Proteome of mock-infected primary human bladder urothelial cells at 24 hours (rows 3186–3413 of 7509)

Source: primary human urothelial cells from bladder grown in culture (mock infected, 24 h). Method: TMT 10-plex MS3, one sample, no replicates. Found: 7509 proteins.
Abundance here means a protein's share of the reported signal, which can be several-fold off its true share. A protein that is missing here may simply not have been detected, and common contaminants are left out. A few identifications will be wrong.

| gene | accession | protein name | abundance (ppm) |
| --- | --- | --- | --- |
| PPP6R1 | Q9UPN7 | Serine/threonine-protein phosphatase 6 regulatory subunit 1 | 83 |
| CNTN1 | Q12860 | Contactin-1 | 83 |
| CDK2 | G3V5T9 | Cyclin-dependent kinase 2 | 83 |
| CZIB | Q9NWV4 | CXXC motif containing zinc binding protein | 83 |
| UBE4B | O95155 | Ubiquitin conjugation factor E4 B | 83 |
| CD9 | P21926 | CD9 antigen | 83 |
| OXR1 | Q8N573 | Oxidation resistance protein 1 | 83 |
| PCYOX1 | Q9UHG3 | Prenylcysteine oxidase 1 | 83 |
| OXA1L | J3KNA0 | Mitochondrial inner membrane protein OXA1L | 83 |
| METTL1 | Q9UBP6 | tRNA (guanine-N(7)-)-methyltransferase | 83 |
| EIF2B5 | Q13144 | Translation initiation factor eIF2B subunit epsilon | 83 |
| KCTD12 | Q96CX2 | BTB/POZ domain-containing protein KCTD12 | 83 |
| SMAD2 | Q15796 | Mothers against decapentaplegic homolog 2 | 83 |
| MAP3K4 | Q9Y6R4 | Mitogen-activated protein kinase kinase kinase 4 | 83 |
| TSC1 | Q92574 | Hamartin | 83 |
| RAB5A | P20339 | Ras-related protein Rab-5A | 83 |
| SH3D19 | Q5HYK7 | SH3 domain-containing protein 19 | 83 |
| H3BRJ5 | H3BRJ5 | Tripartite motif-containing protein 59 | 83 |
| ACADS | P16219 | Short-chain specific acyl-CoA dehydrogenase, mitochondrial | 83 |
| FNBP4 | Q8N3X1 | Formin-binding protein 4 | 83 |
| CYP4F11 | Q9HBI6 | Cytochrome P450 4F11 | 83 |
| FAM111B | Q6SJ93 | Serine protease FAM111B | 83 |
| TATDN3 | Q17R31 | Deoxyribonuclease TATDN3 | 83 |
| LARS2 | Q15031 | Leucine--tRNA ligase, mitochondrial | 83 |
| PNPO | Q9NVS9 | Pyridoxine-5'-phosphate oxidase | 83 |
| LRP1 | Q07954 | Prolow-density lipoprotein receptor-related protein 1 | 83 |
| ZMYM3 | A6NHB5 | Zinc finger MYM-type protein 3 | 83 |
| AGFG1 | P52594 | Arf-GAP domain and FG repeat-containing protein 1 | 83 |
| TEAD3 | Q99594 | Transcriptional enhancer factor TEF-5 | 83 |
| MINDY3 | Q9H8M7 | Ubiquitin carboxyl-terminal hydrolase MINDY-3 | 83 |
| ATF7IP | Q6VMQ6 | Activating transcription factor 7-interacting protein 1 | 83 |
| CHAF1A | Q13111 | Chromatin assembly factor 1 subunit A | 83 |
| PFKFB3 | Q16875 | 6-phosphofructo-2-kinase/fructose-2,6-bisphosphatase 3 | 83 |
| SNX7 | Q9UNH6 | Sorting nexin-7 | 83 |
| NAB2 | Q15742 | NGFI-A-binding protein 2 | 83 |
| SNX12 | Q9UMY4 | Sorting nexin-12 | 82 |
| LBR | Q14739 | Delta(14)-sterol reductase LBR | 82 |
| CDC16 | Q13042 | Cell division cycle protein 16 homolog | 82 |
| SMNDC1 | O75940 | Survival of motor neuron-related-splicing factor 30 | 82 |
| SRSF6 | Q13247 | Serine/arginine-rich splicing factor 6 | 82 |
| PATL1 | Q86TB9 | Protein PAT1 homolog 1 | 82 |
| MRPS23 | Q9Y3D9 | Small ribosomal subunit protein mS23 | 82 |
| STARD5 | Q9NSY2 | StAR-related lipid transfer protein 5 | 82 |
| CRYZL1 | O95825 | Quinone oxidoreductase-like protein 1 | 82 |
| LRRC8D | Q7L1W4 | Volume-regulated anion channel subunit LRRC8D | 82 |
| YY1 | P25490 | Transcriptional repressor protein YY1 | 82 |
| MAPKAPK3 | Q16644 | MAP kinase-activated protein kinase 3 | 82 |
| LAMTOR2 | Q9Y2Q5 | Ragulator complex protein LAMTOR2 | 82 |
| KIF20A | O95235 | Kinesin-like protein KIF20A | 82 |
| RALGAPA1 | Q6GYQ0 | Ral GTPase-activating protein subunit alpha-1 | 82 |
| AGO2 | Q9UKV8 | Protein argonaute-2 | 82 |
| PRKAB2 | O43741 | 5'-AMP-activated protein kinase subunit beta-2 | 82 |
| PAM | P19021 | Peptidyl-glycine alpha-amidating monooxygenase | 82 |
| FOXRED1 | Q96CU9 | FAD-dependent oxidoreductase domain-containing protein 1 | 82 |
| PAFAH1B2 | P68402 | Platelet-activating factor acetylhydrolase IB subunit alpha2 | 82 |
| TRUB1 | Q8WWH5 | Pseudouridylate synthase TRUB1 | 82 |
| COASY | Q13057 | Bifunctional coenzyme A synthase | 82 |
| DNAJC9 | Q8WXX5 | DnaJ homolog subfamily C member 9 | 82 |
| HDDC2 | Q7Z4H3 | 5'-deoxynucleotidase HDDC2 | 82 |
| BCAS2 | O75934 | Pre-mRNA-splicing factor SPF27 | 82 |
| EPN2 | O95208 | Epsin-2 | 82 |
| NPC1 | O15118 | NPC intracellular cholesterol transporter 1 | 82 |
| ARHGEF11 | O15085 | Rho guanine nucleotide exchange factor 11 | 82 |
| GTF3C5 | Q9Y5Q8 | General transcription factor 3C polypeptide 5 | 82 |
| BPHL | Q86WA6 | Serine hydrolase BPHL | 82 |
| SOX15 | O60248 | Transcription factor SOX-15 | 82 |
| DIS3L | Q8TF46 | DIS3-like exonuclease 1 | 82 |
| FASTKD1 | Q53R41 | FAST kinase domain-containing protein 1, mitochondrial | 82 |
| CENPH | Q9H3R5 | Centromere protein H | 81 |
| PPP2R5E | Q16537 | Serine/threonine-protein phosphatase 2A 56 kDa regulatory subunit epsilon isoform | 81 |
| SFXN3 | Q9BWM7 | Sideroflexin-3 | 81 |
| UFSP2 | Q9NUQ7 | Ufm1-specific protease 2 | 81 |
| PYM1 | Q9BRP8 | Partner of Y14 and mago | 81 |
| RILPL1 | Q5EBL4 | RILP-like protein 1 | 81 |
| PPP4R3B | Q5MIZ7 | Serine/threonine-protein phosphatase 4 regulatory subunit 3B | 81 |
| CBR3 | O75828 | Carbonyl reductase [NADPH] 3 | 81 |
| MRPL57 | Q9BQC6 | Large ribosomal subunit protein mL63 | 81 |
| EXOSC7 | Q15024 | Exosome complex component RRP42 | 81 |
| RARS2 | Q5T160 | Probable arginine--tRNA ligase, mitochondrial | 81 |
| NDUFA12 | Q9UI09 | NADH dehydrogenase [ubiquinone] 1 alpha subcomplex subunit 12 | 81 |
| PDCL3 | Q9H2J4 | Phosducin-like protein 3 | 81 |
| MRI1 | Q9BV20 | Methylthioribose-1-phosphate isomerase | 81 |
| RBBP7 | Q16576 | Histone-binding protein RBBP7 | 81 |
| MMUT | P22033 | Methylmalonyl-CoA mutase, mitochondrial | 81 |
| RBM22 | Q9NW64 | Pre-mRNA-splicing factor RBM22 | 81 |
| SLC16A1 | P53985 | Monocarboxylate transporter 1 | 81 |
| TMED4 | Q7Z7H5 | Transmembrane emp24 domain-containing protein 4 | 81 |
| PRPF39 | Q86UA1 | Pre-mRNA-processing factor 39 | 81 |
| JMJD1C | Q15652 | Probable JmjC domain-containing histone demethylation protein 2C | 81 |
| XIAP | P98170 | E3 ubiquitin-protein ligase XIAP | 81 |
| ADD3 | Q9UEY8 | Gamma-adducin | 81 |
| USP48 | Q86UV5 | Ubiquitin carboxyl-terminal hydrolase 48 | 81 |
| GPSM2 | P81274 | G-protein-signaling modulator 2 | 81 |
| LAMTOR1 | Q6IAA8 | Ragulator complex protein LAMTOR1 | 81 |
| SCAF8 | Q9UPN6 | SR-related and CTD-associated factor 8 | 81 |
| NUDT4 | Q9NZJ9 | Diphosphoinositol polyphosphate phosphohydrolase 2 | 81 |
| PHLDA1 | Q8WV24 | Pleckstrin homology-like domain family A member 1 | 81 |
| DCAF1 | Q9Y4B6 | DDB1- and CUL4-associated factor 1 | 81 |
| PTHLH | P12272 | Parathyroid hormone-related protein | 81 |
| TRIM4 | Q9C037 | E3 ubiquitin-protein ligase TRIM4 | 81 |
| DAB2IP | Q5VWQ8 | Disabled homolog 2-interacting protein | 81 |
| SCAF11 | Q99590 | Protein SCAF11 | 81 |
| TENT4B | Q8NDF8 | Terminal nucleotidyltransferase 4B | 81 |
| INCENP | Q9NQS7 | Inner centromere protein | 80 |
| CIRBP | D6W5Y5 | Cold-inducible RNA-binding protein | 80 |
| GFM2 | Q969S9 | Ribosome-releasing factor 2, mitochondrial | 80 |
| THBS2 | P35442 | Thrombospondin-2 | 80 |
| NADK2 | Q4G0N4 | NAD kinase 2, mitochondrial | 80 |
| SERF2 | P84101 | Small EDRK-rich factor 2 | 80 |
| CLPTM1 | O96005 | Putative lipid scramblase CLPTM1 | 80 |
| TIMM10 | P62072 | Mitochondrial import inner membrane translocase subunit Tim10 | 80 |
| BIRC2 | Q13490 | Baculoviral IAP repeat-containing protein 2 | 80 |
| TBCB | Q99426 | Tubulin-folding cofactor B | 80 |
| PDCL | Q13371 | Phosducin-like protein | 80 |
| ATAD3A | Q9NVI7 | ATPase family AAA domain-containing protein 3A | 80 |
| KATNA1 | O75449 | Katanin p60 ATPase-containing subunit A1 | 80 |
| GALNT4 | Q8N4A0 | Polypeptide N-acetylgalactosaminyltransferase 4 | 80 |
| NELFB | Q8WX92 | Negative elongation factor B | 80 |
| HACL1 | Q9UJ83 | 2-hydroxyacyl-CoA lyase 1 | 80 |
| GSTZ1 | G3V4T6 | Maleylacetoacetate isomerase | 80 |
| SMG8 | Q8ND04 | Nonsense-mediated mRNA decay factor SMG8 | 80 |
| WAC | Q9BTA9 | WW domain-containing adapter protein with coiled-coil | 80 |
| GNAQ | P50148 | Guanine nucleotide-binding protein G(q) subunit alpha | 80 |
| BCAP29 | Q9UHQ4 | B-cell receptor-associated protein 29 | 80 |
| USP3 | Q9Y6I4 | Ubiquitin carboxyl-terminal hydrolase 3 | 80 |
| RGS3 | P49796 | Regulator of G-protein signaling 3 | 80 |
| FXR2 | P51116 | RNA-binding protein FXR2 | 80 |
| NFKBIB | Q15653 | NF-kappa-B inhibitor beta | 80 |
| MRPL49 | Q13405 | Large ribosomal subunit protein mL49 | 80 |
| DAP3 | P51398 | Small ribosomal subunit protein mS29 | 80 |
| PI4KB | Q9UBF8 | Phosphatidylinositol 4-kinase beta | 79 |
| SEL1L | Q9UBV2 | Protein sel-1 homolog 1 | 79 |
| SLC38A2 | Q96QD8 | Sodium-coupled neutral amino acid symporter 2 | 79 |
| ARL1 | F8VYN9 | ADP-ribosylation factor-like protein 1 | 79 |
| NAGK | Q9UJ70 | N-acetyl-D-glucosamine kinase | 79 |
| BUB1B | O60566 | Mitotic checkpoint serine/threonine-protein kinase BUB1 beta | 79 |
| ERI3 | O43414 | ERI1 exoribonuclease 3 | 79 |
| FAM20B | O75063 | Glycosaminoglycan xylosylkinase | 79 |
| INTS3 | Q68E01 | Integrator complex subunit 3 | 79 |
| SHOC2 | Q9UQ13 | Leucine-rich repeat protein SHOC-2 | 79 |
| APOBEC3C | Q9NRW3 | DNA dC->dU-editing enzyme APOBEC-3C | 79 |
| SEC22B | O75396 | Vesicle-trafficking protein SEC22b | 79 |
| SHANK2 | A6NHU9 | SH3 and multiple ankyrin repeat domains protein 2 | 79 |
| NFKB2 | Q00653 | Nuclear factor NF-kappa-B p100 subunit | 79 |
| LIPA | P38571 | Lysosomal acid lipase/cholesteryl ester hydrolase | 79 |
| NLE1 | Q9NVX2 | Notchless protein homolog 1 | 79 |
| TIMM8A | O60220 | Mitochondrial import inner membrane translocase subunit Tim8 A | 79 |
| DSE | B7Z765 | Dermatan-sulfate epimerase | 79 |
| METTL2B | Q6P1Q9 | tRNA N(3)-cytidine methyltransferase METTL2B | 79 |
| SKA1 | Q96BD8 | SKA complex subunit 1 | 79 |
| ATP13A3 | Q9H7F0 | Polyamine-transporting ATPase 13A3 | 79 |
| P3H3 | Q8IVL6 | Prolyl 3-hydroxylase 3 | 79 |
| FASTKD5 | Q7L8L6 | FAST kinase domain-containing protein 5, mitochondrial | 79 |
| BUD31 | P41223 | Protein BUD31 homolog | 79 |
| PLEKHO2 | Q8TD55 | Pleckstrin homology domain-containing family O member 2 | 79 |
| ELP4 | G5E9D4 | Elongator complex protein 4 | 79 |
| ARMC6 | Q6NXE6 | Armadillo repeat-containing protein 6 | 79 |
| NDUFA7 | O95182 | NADH dehydrogenase [ubiquinone] 1 alpha subcomplex subunit 7 | 79 |
| TICAM2 | Q86XR7 | TIR domain-containing adapter molecule 2 | 79 |
| ADAM17 | P78536 | Disintegrin and metalloproteinase domain-containing protein 17 | 79 |
| HIBADH | P31937 | 3-hydroxyisobutyrate dehydrogenase, mitochondrial | 79 |
| CAPN7 | Q9Y6W3 | Calpain-7 | 78 |
| NCEH1 | Q6PIU2 | Neutral cholesterol ester hydrolase 1 | 78 |
| SPIN1 | Q9Y657 | Spindlin-1 | 78 |
| FBXO30 | Q8TB52 | F-box only protein 30 | 78 |
| MRPS12 | O15235 | Small ribosomal subunit protein uS12m | 78 |
| TCEAL3 | Q969E4 | Transcription elongation factor A protein-like 3 | 78 |
| APC | P25054 | Adenomatous polyposis coli protein | 78 |
| MRPL41 | Q8IXM3 | Large ribosomal subunit protein mL41 | 78 |
| UBE2Q1 | Q7Z7E8 | Ubiquitin-conjugating enzyme E2 Q1 | 78 |
| CHP1 | Q99653 | Calcineurin B homologous protein 1 | 78 |
| AVL9 | Q8NBF6 | Late secretory pathway protein AVL9 homolog | 78 |
| VILL | O15195 | Villin-like protein | 78 |
| GATAD2B | Q8WXI9 | Transcriptional repressor p66-beta | 78 |
| STAG1 | Q8WVM7 | Cohesin subunit SA-1 | 78 |
| MAP3K2 | Q9Y2U5 | Mitogen-activated protein kinase kinase kinase 2 | 78 |
| APOOL | Q6UXV4 | MICOS complex subunit MIC27 | 78 |
| SMYD2 | Q9NRG4 | N-lysine methyltransferase SMYD2 | 78 |
| HCLS1 | P14317 | Hematopoietic lineage cell-specific protein | 78 |
| FER | P16591 | Tyrosine-protein kinase Fer | 78 |
| ARID2 | Q68CP9 | AT-rich interactive domain-containing protein 2 | 78 |
| UBFD1 | O14562 | Ubiquitin domain-containing protein UBFD1 | 78 |
| RPLP1 | P05386 | Large ribosomal subunit protein P1 | 78 |
| MLYCD | O95822 | Malonyl-CoA decarboxylase, mitochondrial | 78 |
| PLCG2 | P16885 | 1-phosphatidylinositol 4,5-bisphosphate phosphodiesterase gamma-2 | 78 |
| UBXN6 | Q9BZV1 | UBX domain-containing protein 6 | 78 |
| SF3B4 | Q15427 | Splicing factor 3B subunit 4 | 78 |
| MOB1B | Q7L9L4 | MOB kinase activator 1B | 78 |
| CLP1 | E9PL17 | Polyribonucleotide 5'-hydroxyl-kinase Clp1 | 78 |
| C1orf122 | Q6ZSJ8 | Uncharacterized protein C1orf122 | 78 |
| NAA50 | Q9GZZ1 | N-alpha-acetyltransferase 50 | 78 |
| RCOR3 | Q9P2K3 | REST corepressor 3 | 78 |
| RGS12 | O14924 | Regulator of G-protein signaling 12 | 77 |
| PRMT3 | O60678 | Protein arginine N-methyltransferase 3 | 77 |
| PEX11B | O96011 | Peroxisomal membrane protein 11B | 77 |
| UHRF2 | Q96PU4 | E3 ubiquitin-protein ligase UHRF2 | 77 |
| TEX10 | Q9NXF1 | Testis-expressed protein 10 | 77 |
| MSI2 | Q96DH6 | RNA-binding protein Musashi homolog 2 | 77 |
| SSR1 | P43307 | Translocon-associated protein subunit alpha | 77 |
| NUP58 | Q9BVL2 | Nucleoporin p58/p45 | 77 |
| CANT1 | Q8WVQ1 | Soluble calcium-activated nucleotidase 1 | 77 |
| ADD1 | P35611 | Alpha-adducin | 77 |
| LPIN3 | Q9BQK8 | Phosphatidate phosphatase LPIN3 | 77 |
| MRPL11 | Q9Y3B7 | Large ribosomal subunit protein uL11m | 77 |
| GSK3B | P49841 | Glycogen synthase kinase-3 beta | 77 |
| FARP2 | O94887 | FERM, ARHGEF and pleckstrin domain-containing protein 2 | 77 |
| MRPL27 | Q9P0M9 | Large ribosomal subunit protein bL27m | 77 |
| NCOA7 | Q8NI08 | Nuclear receptor coactivator 7 | 77 |
| GEMIN6 | Q8WXD5 | Gem-associated protein 6 | 77 |
| TRAPPC3 | O43617 | Trafficking protein particle complex subunit 3 | 77 |
| YTHDF1 | Q9BYJ9 | YTH domain-containing family protein 1 | 77 |
| CASP2 | P42575 | Caspase-2 | 77 |
| HELLS | Q9NRZ9 | Lymphoid-specific helicase | 77 |
| CEP128 | Q6ZU80 | Centrosomal protein of 128 kDa | 77 |
| STXBP4 | Q6ZWJ1 | Syntaxin-binding protein 4 | 77 |
| PRPSAP2 | O60256 | Phosphoribosyl pyrophosphate synthase-associated protein 2 | 77 |
| GSTCD | Q8NEC7 | Glutathione S-transferase C-terminal domain-containing protein | 77 |
| RANBP6 | O60518 | Ran-binding protein 6 | 77 |
| TADA3 | O75528 | Transcriptional adapter 3 | 77 |
| KIF20B | Q96Q89 | Kinesin-like protein KIF20B | 77 |
| GGH | Q92820 | Gamma-glutamyl hydrolase | 77 |
| ARIH2 | O95376 | E3 ubiquitin-protein ligase ARIH2 | 77 |
| AAR2 | Q9Y312 | Protein AAR2 homolog | 77 |
| RNF13 | O43567 | E3 ubiquitin-protein ligase RNF13 | 77 |
| HAUS1 | Q96CS2 | HAUS augmin-like complex subunit 1 | 77 |
| PPCS | Q9HAB8 | Phosphopantothenate--cysteine ligase | 77 |
| COA7 | Q96BR5 | Cytochrome c oxidase assembly factor 7 | 77 |
| KIF23 | Q02241 | Kinesin-like protein KIF23 | 77 |